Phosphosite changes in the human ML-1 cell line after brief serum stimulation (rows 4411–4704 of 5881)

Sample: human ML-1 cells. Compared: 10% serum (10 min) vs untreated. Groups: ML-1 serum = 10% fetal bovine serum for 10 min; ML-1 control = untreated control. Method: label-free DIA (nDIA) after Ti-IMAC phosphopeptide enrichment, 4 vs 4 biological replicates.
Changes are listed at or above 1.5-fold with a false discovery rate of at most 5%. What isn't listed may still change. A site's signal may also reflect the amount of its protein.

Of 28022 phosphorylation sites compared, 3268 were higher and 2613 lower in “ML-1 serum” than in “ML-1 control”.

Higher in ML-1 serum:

| Symbol | Residue | Accession | Factor | Replicates agreeing | q |
| --- | --- | --- | --- | --- | --- |
| CTDSPL2 | S28 | Q05D32 | 2.3-fold | 4/4 | 0.0005 |
| TEX264 | S244 | Q9Y6I9 | 2.3-fold | 4/4 | 0.0004 |
| USP35 | S982 | Q9P2H5 | 2.3-fold | 4/4 | 0.04 |
| CRK | S74 | P46108 | 2.3-fold | 4/4 | 0.0002 |
| GCC2 | S1490 | Q8IWJ2 | 2.3-fold | 4/4 | 0.004 |
| GIGYF2 | S30 | Q6Y7W6 | 2.3-fold | 4/4 | 0.0009 |
| STIM2 | S518 | Q9P246 | 2.3-fold | 4/4 | 7e-05 |
| PHLDB2 | T550 | Q86SQ0 | 2.3-fold | 4/4 | 0.02 |
| ZNF337 | S148 | Q9Y3M9 | 2.3-fold | 4/4 | 0.0002 |
| SYDE2 | S1082 | Q5VT97 | 2.3-fold | 4/4 | 0.005 |
| LIMCH1 | S750 | Q9UPQ0 | 2.3-fold | 4/4 | 0.0003 |
| PHF14 | S835 | O94880 | 2.3-fold | 4/4 | 0.02 |
| TCP11L2 | S55 | Q8N4U5 | 2.3-fold | 4/4 | 0.05 |
| GTF2I | S210 | P78347 | 2.3-fold | 4/4 | 5e-05 |
| ARHGEF28 | T748 | Q8N1W1 | 2.3-fold | 4/4 | 0.04 |
| TRAPPC9 | S566 | Q96Q05 | 2.3-fold | 4/4 | 0.002 |
| IRS1 | S330 | P35568 | 2.3-fold | 4/4 | 8e-05 |
| ZNF292 | S1159 | O60281 | 2.3-fold | 4/4 | 0.03 |
| TANK | S208 | Q92844 | 2.3-fold | 4/4 | 0.002 |
| ABCC4 | S655 | O15439 | 2.3-fold | 4/4 | 0.0003 |
| GCLM | T17 | P48507 | 2.3-fold | 4/4 | 0.004 |
| SHE | S341 | Q5VZ18 | 2.3-fold | 4/4 | 0.0003 |
| ANK2 | S3833 | Q01484 | 2.3-fold | 4/4 | 0.006 |
| NEK4 | S639 | P51957 | 2.3-fold | 4/4 | 0.007 |
| IRS2 | T1202 | Q9Y4H2 | 2.3-fold | 4/4 | 0.05 |
| PPM1H | S7 | Q9ULR3 | 2.3-fold | 4/4 | 0.03 |
| DCBLD1 | T614 | Q8N8Z6 | 2.3-fold | 4/4 | 0.004 |
| TENT2 | S116 | Q6PIY7 | 2.3-fold | 4/4 | 0.04 |
| ABCF1 | S166 | Q8NE71 | 2.3-fold | 4/4 | 0.002 |
| SNTB2 | S222 | Q13425 | 2.3-fold | 4/4 | 0.0003 |
| MATR3 | S206 | P43243 | 2.2-fold | 4/4 | 0.02 |
| PRKAR2A | S58 | P13861 | 2.2-fold | 4/4 | 8e-05 |
| WNK1 | S167 | Q9H4A3 | 2.2-fold | 4/4 | 0.0001 |
| SMARCAD1 | S79 | Q9H4L7 | 2.2-fold | 4/4 | 0.0009 |
| AHNAK | S819 | Q09666 | 2.2-fold | 4/4 | 0.0001 |
| CTNND1 | S346 | O60716 | 2.2-fold | 4/4 | 2e-05 |
| BCL9 | S104 | O00512 | 2.2-fold | 4/4 | 0.0003 |
| AHNAK | S1990 | Q09666 | 2.2-fold | 4/4 | 0.0001 |
| AHNAK | S1856 | Q09666 | 2.2-fold | 4/4 | 0.0001 |
| AHNAK | S1196 | Q09666 | 2.2-fold | 4/4 | 0.0001 |
| AHNAK | S1654 | Q09666 | 2.2-fold | 4/4 | 0.0001 |
| AHNAK | S2118 | Q09666 | 2.2-fold | 4/4 | 0.0001 |
| AHNAK | S1923 | Q09666 | 2.2-fold | 4/4 | 0.0001 |
| TCEA1 | S81 | P23193 | 2.2-fold | 4/4 | 0.004 |
| SNRNP70 | Y219 | P08621 | 2.2-fold | 4/4 | 0.004 |
| PDLIM5 | S134 | Q96HC4 | 2.2-fold | 4/4 | 0.001 |
| NHSL2 | S801 | Q5HYW2 | 2.2-fold | 4/4 | 0.004 |
| PALM2AKAP2 | S979 | Q9Y2D5 | 2.2-fold | 4/4 | 3e-05 |
| ZC3H7B | S371 | Q9UGR2 | 2.2-fold | 4/4 | 0.008 |
| DIDO1 | S1617 | Q9BTC0 | 2.2-fold | 4/4 | 0.01 |
| MARK2 | S40 | Q7KZI7 | 2.2-fold | 4/4 | 8e-05 |
| PALLD | S766 | Q8WX93 | 2.2-fold | 4/4 | 0.0003 |
| KAT6B | S889 | Q8WYB5 | 2.2-fold | 4/4 | 0.03 |
| CAMSAP1 | S1080 | Q5T5Y3 | 2.2-fold | 4/4 | 0.002 |
| CBLB | S886 | Q13191 | 2.2-fold | 4/4 | 0.02 |
| DIDO1 | T580 | Q9BTC0 | 2.2-fold | 4/4 | 0.03 |
| METTL22 | S40 | Q9BUU2 | 2.2-fold | 4/4 | 0.05 |
| HBS1L | S127 | Q9Y450 | 2.2-fold | 4/4 | 0.008 |
| ZFC3H1 | S352 | O60293 | 2.2-fold | 4/4 | 0.0006 |
| SP2 | T238 | Q02086 | 2.2-fold | 4/4 | 0.002 |
| APC | S2803 | P25054 | 2.2-fold | 4/4 | 0.05 |
| PDE4D | S190 | Q08499 | 2.2-fold | 4/4 | 0.0009 |
| CLSPN | S1316 | Q9HAW4 | 2.2-fold | 4/4 | 0.005 |
| CABLES1 | S311 | Q8TDN4 | 2.2-fold | 4/4 | 0.009 |
| AAK1 | S846 | Q2M2I8 | 2.2-fold | 4/4 | 0.008 |
| NOP2 | S58 | P46087 | 2.2-fold | 4/4 | 0.002 |
| PKD2 | S125 | Q13563 | 2.2-fold | 4/4 | 0.008 |
| DENND2B | S622 | P78524 | 2.2-fold | 4/4 | 9e-05 |
| GIT1 | S561 | Q9Y2X7 | 2.2-fold | 4/4 | 0.0007 |
| SMG8 | S742 | Q8ND04 | 2.2-fold | 4/4 | 0.0001 |
| MACF1 | S1376 | Q9UPN3 | 2.2-fold | 4/4 | 0.003 |
| GPSM1 | S413 | Q86YR5 | 2.2-fold | 4/4 | 0.002 |
| MAP1A | S1004 | P78559 | 2.2-fold | 4/4 | 0.03 |
| LPIN1 | S162 | Q14693 | 2.2-fold | 4/4 | 0.0008 |
| SART3 | T657 | Q15020 | 2.2-fold | 4/4 | 0.005 |
| ERF | T526 | P50548 | 2.2-fold | 4/4 | 0.001 |
| MCM8 | S630 | Q9UJA3 | 2.2-fold | 4/4 | 0.02 |
| PPP1R9A | S291 | Q9ULJ8 | 2.2-fold | 4/4 | 0.0002 |
| TRIOBP | S1318 | Q9H2D6 | 2.2-fold | 4/4 | 0.004 |
| ARHGAP5 | S1202 | Q13017 | 2.2-fold | 4/4 | 0.01 |
| NOTCH3 | S2100 | Q9UM47 | 2.2-fold | 4/4 | 0.04 |
| DENND4C | S1346 | Q5VZ89 | 2.2-fold | 4/4 | 0.004 |
| GIGYF1 | S638 | O75420 | 2.2-fold | 4/4 | 3e-05 |
| SLC23A2 | S81 | Q9UGH3 | 2.2-fold | 4/4 | 0.0002 |
| SHROOM1 | S188 | Q2M3G4 | 2.2-fold | 4/4 | 0.0001 |
| RFLNB | S6 | Q8N5W9 | 2.2-fold | 4/4 | 0.0001 |
| ZNF687 | T377 | Q8N1G0 | 2.2-fold | 4/4 | 0.0004 |
| SOX5 | S138 | P35711 | 2.2-fold | 4/4 | 0.03 |
| MAP3K3 | S166 | Q99759 | 2.2-fold | 4/4 | 0.0002 |
| NF2 | T581 | P35240 | 2.2-fold | 4/4 | 0.01 |
| PCDHA10 | S758 | Q9Y5I2 | 2.2-fold | 4/4 | 0.002 |
| ZC3H7B | T224 | Q9UGR2 | 2.2-fold | 4/4 | 0.008 |
| CLDN16 | S208 | Q9Y5I7 | 2.2-fold | 4/4 | 0.0008 |
| INPP5F | S793 | Q9Y2H2 | 2.2-fold | 4/4 | 0.02 |
| MYO9A | S1317 | B2RTY4 | 2.2-fold | 4/4 | 9e-05 |
| HEATR3 | T340 | Q7Z4Q2 | 2.2-fold | 4/4 | 0.03 |
| ARHGEF6 | S613 | Q15052 | 2.2-fold | 4/4 | 0.008 |
| PNPLA7 | S355 | Q6ZV29 | 2.2-fold | 4/4 | 0.01 |
| EIF4B | S422 | P23588 | 2.2-fold | 4/4 | 0.02 |
| RAB11FIP2 | S310 | Q7L804 | 2.2-fold | 4/4 | 0.03 |
| MICAL1 | S858 | Q8TDZ2 | 2.2-fold | 4/4 | 0.04 |
| ZC3H11A | S758 | O75152 | 2.2-fold | 4/4 | 0.0002 |
| HDAC7 | S486 | Q8WUI4 | 2.2-fold | 4/4 | 0.0001 |
| CRTC3 | Y448 | Q6UUV7 | 2.2-fold | 4/4 | 0.009 |
| CLSPN | S954 | Q9HAW4 | 2.2-fold | 4/4 | 0.01 |
| OSBP | S382 | P22059 | 2.2-fold | 4/4 | 0.02 |
| PLEKHS1 | S185 | Q5SXH7 | 2.2-fold | 4/4 | 0.0003 |
| XRN2 | T439 | Q9H0D6 | 2.2-fold | 4/4 | 0.0005 |
| ARPC1B | S310 | O15143 | 2.2-fold | 4/4 | 0.0002 |
| NCOA2 | S771 | Q15596 | 2.2-fold | 4/4 | 0.01 |
| SCAMP2 | S319 | O15127 | 2.2-fold | 4/4 | 0.004 |
| SPAG9 | T595 | O60271 | 2.2-fold | 4/4 | 0.0002 |
| SPECC1L | S868 | Q69YQ0 | 2.2-fold | 4/4 | 0.0006 |
| AKAP13 | S1507 | Q12802 | 2.2-fold | 4/4 | 0.0006 |
| DOCK7 | S452 | Q96N67 | 2.2-fold | 4/4 | 0.0001 |
| JAG2 | S1123 | Q9Y219 | 2.2-fold | 4/4 | 0.02 |
| ADGRE5 | S831 | P48960 | 2.2-fold | 4/4 | 0.0004 |
| GLI2 | S234 | P10070 | 2.2-fold | 4/4 | 0.002 |
| AUP1 | T367 | Q9Y679 | 2.2-fold | 4/4 | 0.03 |
| CORO7 | S462 | P57737 | 2.2-fold | 4/4 | 0.05 |
| WDR44 | S262 | Q5JSH3 | 2.2-fold | 4/4 | 0.0001 |
| CEP170B | S655 | Q9Y4F5 | 2.2-fold | 4/4 | 5e-05 |
| OXSR1 | S359 | O95747 | 2.2-fold | 4/4 | 0.02 |
| SRRM2 | S2272 | Q9UQ35 | 2.2-fold | 4/4 | 0.0002 |
| CAST | S133 | P20810 | 2.2-fold | 4/4 | 0.0003 |
| KMT2D | S2274 | O14686 | 2.2-fold | 4/4 | 0.0001 |
| TNKS1BP1 | S221 | Q9C0C2 | 2.2-fold | 4/4 | 0.0002 |
| HDAC7 | S109 | Q8WUI4 | 2.2-fold | 4/4 | 0.0001 |
| AHCTF1 | S1278 | Q8WYP5 | 2.1-fold | 4/4 | 0.01 |
| RIF1 | S1542 | Q5UIP0 | 2.1-fold | 4/4 | 0.003 |
| PHF2 | S647 and/or T654 | O75151 | 2.1-fold | 4/4 | 0.0002 |
| DMD | S3623 | P11532 | 2.1-fold | 4/4 | 7e-05 |
| GAK | S16 | O14976 | 2.1-fold | 4/4 | 0.03 |
| PAK1 | T212 | Q13153 | 2.1-fold | 4/4 | 0.0008 |
| NRIP1 | S807 | P48552 | 2.1-fold | 4/4 | 0.0004 |
| RAI14 | S300 | Q9P0K7 | 2.1-fold | 4/4 | 0.001 |
| RASD2 | S6 | Q96D21 | 2.1-fold | 4/4 | 0.003 |
| GSK3B | S9 | P49841 | 2.1-fold | 4/4 | 3e-05 |
| KIAA1671 | S1760 | Q9BY89 | 2.1-fold | 4/4 | 0.002 |
| GCC2 | T1500 | Q8IWJ2 | 2.1-fold | 4/4 | 0.0004 |
| AIMP1 | S140 | Q12904 | 2.1-fold | 4/4 | 0.003 |
| RNF214 | S501 | Q8ND24 | 2.1-fold | 4/4 | 0.0003 |
| IRF2BP2 | S240 | Q7Z5L9 | 2.1-fold | 4/4 | 5e-05 |
| CLIP4 | S581 | Q8N3C7 | 2.1-fold | 4/4 | 0.0002 |
| AHNAK | T4766 | Q09666 | 2.1-fold | 4/4 | 0.04 |
| RPL7L1 | S63 | Q6DKI1 | 2.1-fold | 4/4 | 0.04 |
| PKN2 | T516 | Q16513 | 2.1-fold | 4/4 | 0.0002 |

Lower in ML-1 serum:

| Gene | Site | Accession | Factor | Replicates agreeing | q |
| --- | --- | --- | --- | --- | --- |
| ADD3 | S64 | Q9UEY8 | 1.8-fold | 4/4 | 0.003 |
| GNB1 | S31 | P62873 | 1.8-fold | 4/4 | 0.03 |
| ULK1 | S736 | O75385 | 1.8-fold | 4/4 | 0.05 |
| PTPN21 | S538 | Q16825 | 1.8-fold | 4/4 | 0.006 |
| ACTBL2 | Y54 | Q562R1 | 1.8-fold | 4/4 | 0.02 |
| BCL9L | S954 | Q86UU0 | 1.8-fold | 4/4 | 0.003 |
| NUMA1 | S1800 | Q14980 | 1.8-fold | 4/4 | 0.005 |
| CLASP1 | S545 | Q7Z460 | 1.8-fold | 4/4 | 0.03 |
| RELCH | T143 | Q9P260 | 1.8-fold | 4/4 | 0.02 |
| STRIP2 | S354 | Q9ULQ0 | 1.8-fold | 4/4 | 0.03 |
| MARK3 | S469 | P27448 | 1.8-fold | 4/4 | 0.0004 |
| SRP54 | T191 | P61011 | 1.7-fold | 4/4 | 0.04 |
| JPT1 | S31 | Q9UK76 | 1.7-fold | 4/4 | 0.0008 |
| SH3KBP1 | S436 | Q96B97 | 1.7-fold | 4/4 | 0.02 |
| CEP89 | S50 | Q96ST8 | 1.7-fold | 4/4 | 0.03 |
| SEPTIN9 | T42 | Q9UHD8 | 1.7-fold | 4/4 | 0.04 |
| FOXK2 | T634 | Q01167 | 1.7-fold | 4/4 | 0.01 |
| MAP2 | T1592 | P11137 | 1.7-fold | 4/4 | 0.006 |
| MAP3K11 | S524 | Q16584 | 1.7-fold | 4/4 | 0.003 |
| GPRIN3 | S336 | Q6ZVF9 | 1.7-fold | 4/4 | 0.02 |
| SEPTIN11 | T417 | Q9NVA2 | 1.7-fold | 4/4 | 0.0009 |
| PWWP2B | S60 | Q6NUJ5 | 1.7-fold | 4/4 | 0.02 |
| CHAMP1 | S427 and/or S432 and/or S436 | Q96JM3 | 1.7-fold | 4/4 | 0.004 |
| MARK3 | T549 | P27448 | 1.7-fold | 4/4 | 0.04 |
| TLN2 | S1032 | Q9Y4G6 | 1.7-fold | 4/4 | 0.009 |
| SVIL | S1422 | O95425 | 1.7-fold | 4/4 | 0.02 |
| AMOTL1 | S793 | Q8IY63 | 1.7-fold | 4/4 | 0.01 |
| DPYSL2 | S518 | Q16555 | 1.7-fold | 4/4 | 0.02 |
| UGDH | S47 | O60701 | 1.7-fold | 4/4 | 0.005 |
| SFSWAP | S897 | Q12872 | 1.7-fold | 4/4 | 0.04 |
| TOP2B | S1524 | Q02880 | 1.7-fold | 4/4 | 0.01 |
| LEMD3 | S13 | Q9Y2U8 | 1.7-fold | 4/4 | 0.01 |
| DOCK4 | S1607 | Q8N1I0 | 1.7-fold | 4/4 | 0.05 |
| VDAC3 | T4 | Q9Y277 | 1.7-fold | 4/4 | 0.002 |
| NSL1 | S4 | Q96IY1 | 1.7-fold | 4/4 | 0.0007 |
| ZDHHC8 | Y479 | Q9ULC8 | 1.7-fold | 4/4 | 0.04 |
| TRPM7 | S1387 | Q96QT4 | 1.7-fold | 4/4 | 0.002 |
| MICALL2 | S249 | Q8IY33 | 1.7-fold | 4/4 | 0.0005 |
| JUP | S125 | P14923 | 1.7-fold | 4/4 | 0.05 |
| PABIR2 | S141 | Q7Z309 | 1.7-fold | 4/4 | 0.03 |
| MED1 | T1051 | Q15648 | 1.7-fold | 4/4 | 0.0007 |
| HNRNPH1 | S23 | P31943 | 1.7-fold | 4/4 | 0.05 |
| MICALL2 | S153 | Q8IY33 | 1.7-fold | 4/4 | 0.003 |
| CLASP2 | S313 | O75122 | 1.7-fold | 4/4 | 0.003 |
| MARCKSL1 | S101 | P49006 | 1.7-fold | 4/4 | 0.0002 |
| ROCK2 | S425 | O75116 | 1.7-fold | 4/4 | 0.004 |
| SH3BP1 | S17 | Q9Y3L3 | 1.7-fold | 4/4 | 0.02 |
| APC | S2129 | P25054 | 1.7-fold | 4/4 | 0.005 |
| SLC26A6 | S616 | Q9BXS9 | 1.7-fold | 4/4 | 0.04 |
| PHACTR4 | T584 | Q8IZ21 | 1.7-fold | 4/4 | 0.006 |
| MICAL3 | S1371 | Q7RTP6 | 1.7-fold | 4/4 | 0.01 |
| AKT2 | S126 | P31751 | 1.7-fold | 4/4 | 0.02 |
| ULK1 | S469 | O75385 | 1.7-fold | 4/4 | 0.0006 |
| ZNF462 | S1747 | Q96JM2 | 1.7-fold | 4/4 | 0.04 |
| DAXX | S495 | Q9UER7 | 1.7-fold | 4/4 | 0.004 |
| EVA1A | S114 | Q9H8M9 | 1.7-fold | 4/4 | 0.0002 |
| RBBP6 | S768 | Q7Z6E9 | 1.7-fold | 4/4 | 0.04 |
| RBBP6 | S772 | Q7Z6E9 | 1.7-fold | 4/4 | 0.04 |
| RBBP6 | S770 | Q7Z6E9 | 1.7-fold | 4/4 | 0.04 |
| KIAA0930 | S304 | Q6ICG6 | 1.7-fold | 4/4 | 0.004 |
| YAP1 | S382 | P46937 | 1.7-fold | 4/4 | 0.04 |
| ANKS3 | S416 | Q6ZW76 | 1.7-fold | 4/4 | 0.04 |
| DST | S2919 | Q03001 | 1.7-fold | 4/4 | 0.03 |
| CABLES1 | S168 | Q8TDN4 | 1.7-fold | 4/4 | 0.008 |
| ACOX1 | S26 | Q15067 | 1.7-fold | 4/4 | 0.04 |
| UBR4 | S178 | Q5T4S7 | 1.7-fold | 4/4 | 0.0002 |
| BCLAF1 | S177 | Q9NYF8 | 1.7-fold | 4/4 | 0.02 |
| ANAPC1 | S563 | Q9H1A4 | 1.7-fold | 4/4 | 0.01 |
| CNN3 | S162 | Q15417 | 1.7-fold | 4/4 | 0.003 |
| SYNJ2BP | S21 | P57105 | 1.7-fold | 4/4 | 0.02 |
| NUP98 | S1060 | P52948 | 1.7-fold | 4/4 | 0.002 |
| SMCR8 | S498 | Q8TEV9 | 1.7-fold | 4/4 | 0.002 |
| ARHGAP39 | S407 | Q9C0H5 | 1.7-fold | 4/4 | 0.002 |
| MAP7D1 | T302 | Q3KQU3 | 1.7-fold | 4/4 | 0.01 |
| AHNAK2 | S4962 and/or S4966 | Q8IVF2 | 1.7-fold | 4/4 | 0.02 |
| SEPTIN9 | S22 | Q9UHD8 | 1.7-fold | 4/4 | 0.004 |
| UBN2 | S13 | Q6ZU65 | 1.7-fold | 4/4 | 0.006 |
| PDLIM2 | S134 | Q96JY6 | 1.7-fold | 4/4 | 0.01 |
| H1-10 | S2 | Q92522 | 1.7-fold | 4/4 | 0.0004 |
| NRBP1 | S422 | Q9UHY1 | 1.7-fold | 4/4 | 0.002 |
| PDLIM2 | S154 | Q96JY6 | 1.7-fold | 4/4 | 0.02 |
| SORBS3 | S348 | O60504 | 1.7-fold | 4/4 | 0.01 |
| AHNAK2 | S842 and/or S1007 and/or S1337 | Q8IVF2 | 1.7-fold | 4/4 | 0.0003 |
| KIF16B | S582 | Q96L93 | 1.7-fold | 4/4 | 0.0003 |
| CGNL1 | S198 | Q0VF96 | 1.7-fold | 4/4 | 0.04 |
| CGNL1 | S112 | Q0VF96 | 1.7-fold | 4/4 | 0.04 |
| EXOC7 | S283 | Q9UPT5 | 1.7-fold | 4/4 | 0.03 |
| TRMT61A | S46 | Q96FX7 | 1.7-fold | 4/4 | 0.04 |
| GPAT3 | S77 | Q53EU6 | 1.7-fold | 4/4 | 0.05 |
| TMEM44 | S333 | Q2T9K0 | 1.7-fold | 4/4 | 0.03 |
| SRRM2 | S2121 | Q9UQ35 | 1.7-fold | 4/4 | 0.004 |
| ABCC1 | S921 | P33527 | 1.7-fold | 4/4 | 0.02 |
| ATG9A | S656 | Q7Z3C6 | 1.7-fold | 4/4 | 4e-05 |
| NES | T338 | P48681 | 1.7-fold | 4/4 | 0.0009 |
| PCDHGC3 | S791 | Q9UN70 | 1.7-fold | 4/4 | 0.02 |
| HSPA5 | S86 | P11021 | 1.7-fold | 4/4 | 0.03 |
| ZC3HAV1 | T273 | Q7Z2W4 | 1.7-fold | 4/4 | 0.0004 |
| TCOF1 | S1111 | Q13428 | 1.7-fold | 4/4 | 0.0004 |
| UACA | S1353 | Q9BZF9 | 1.7-fold | 4/4 | 0.006 |
| EPB41L5 | S517 | Q9HCM4 | 1.7-fold | 4/4 | 0.0004 |
| SPHK2 | S414 | Q9NRA0 | 1.7-fold | 4/4 | 0.04 |
| CAMSAP2 | S673 | Q08AD1 | 1.7-fold | 4/4 | 0.001 |
| BRSK1 | S384 | Q8TDC3 | 1.7-fold | 4/4 | 0.02 |
| RIPOR1 | S351 | Q6ZS17 | 1.7-fold | 4/4 | 0.0003 |
| KPNA6 | S6 | O60684 | 1.7-fold | 4/4 | 0.0004 |
| SIPA1L3 | S401 | O60292 | 1.7-fold | 4/4 | 0.002 |
| NCDN | S2 | Q9UBB6 | 1.7-fold | 4/4 | 0.008 |
| PHLPP1 | S335 | O60346 | 1.7-fold | 4/4 | 0.05 |
| KIF14 | S12 | Q15058 | 1.7-fold | 4/4 | 0.01 |
| STRN4 | S53 | Q9NRL3 | 1.7-fold | 4/4 | 0.02 |
| AKAP10 | S96 | O43572 | 1.7-fold | 4/4 | 0.01 |
| CCDC86 | S128 | Q9H6F5 | 1.7-fold | 4/4 | 0.004 |
| MTMR2 | S58 | Q13614 | 1.7-fold | 4/4 | 0.003 |
| DCP1A | T401 | Q9NPI6 | 1.7-fold | 4/4 | 0.005 |
| UBA5 | S358 | Q9GZZ9 | 1.7-fold | 4/4 | 0.0004 |
| WNK1 | S1978 | Q9H4A3 | 1.7-fold | 4/4 | 0.01 |
| PHACTR4 | S557 | Q8IZ21 | 1.7-fold | 4/4 | 0.04 |
| SLAIN2 | S377 | Q9P270 | 1.7-fold | 4/4 | 0.0003 |
| ZNRF2 | S89 | Q8NHG8 | 1.7-fold | 4/4 | 0.006 |
| SLC30A1 | S466 | Q9Y6M5 | 1.7-fold | 4/4 | 0.02 |
| NOP58 | S351 | Q9Y2X3 | 1.7-fold | 4/4 | 0.04 |
| RALGAPB | T379 | Q86X10 | 1.7-fold | 4/4 | 0.002 |
| LUZP1 | S422 | Q86V48 | 1.7-fold | 4/4 | 0.03 |
| ZNF787 | S50 | Q6DD87 | 1.7-fold | 4/4 | 0.007 |
| ACD | S25 | Q96AP0 | 1.7-fold | 4/4 | 0.009 |
| RPS8 | T130 | P62241 | 1.7-fold | 4/4 | 0.02 |
| TJP1 | S617 | Q07157 | 1.7-fold | 4/4 | 4e-05 |
| SYNM | S384 | O15061 | 1.7-fold | 4/4 | 0.002 |
| TNS3 | Y855 | Q68CZ2 | 1.7-fold | 4/4 | 0.04 |
| TANC2 | S254 | Q9HCD6 | 1.7-fold | 4/4 | 0.04 |
| OTUD5 | S64 | Q96G74 | 1.7-fold | 4/4 | 0.003 |
| AHNAK2 | S4477 | Q8IVF2 | 1.7-fold | 4/4 | 0.03 |
| NSD2 | T115 | O96028 | 1.7-fold | 4/4 | 0.02 |
| SAMD11 | T422 | Q96NU1 | 1.7-fold | 4/4 | 0.05 |
| RASAL2 | S665 | Q9UJF2 | 1.7-fold | 4/4 | 0.03 |
| LPCAT2 | S34 | Q7L5N7 | 1.7-fold | 4/4 | 0.002 |
| UBR4 | S620 | Q5T4S7 | 1.7-fold | 4/4 | 0.02 |
| KMT2B | S582 | Q9UMN6 | 1.7-fold | 4/4 | 0.03 |
| DLG5 | S864 | Q8TDM6 | 1.7-fold | 4/4 | 0.001 |
| TMX2 | S243 | Q9Y320 | 1.7-fold | 4/4 | 0.004 |
| PCIF1 | S8 | Q9H4Z3 | 1.7-fold | 4/4 | 0.02 |
| NUP107 | S4 | P57740 | 1.7-fold | 4/4 | 0.008 |
| PPIP5K1 | S964 | Q6PFW1 | 1.7-fold | 4/4 | 0.01 |
| RHPN2 | S642 | Q8IUC4 | 1.7-fold | 4/4 | 0.02 |
| MPZL1 | S204 | O95297 | 1.7-fold | 4/4 | 0.01 |
| DCP1A | S525 | Q9NPI6 | 1.7-fold | 4/4 | 0.05 |
| GAPVD1 | S466 | Q14C86 | 1.7-fold | 4/4 | 0.0004 |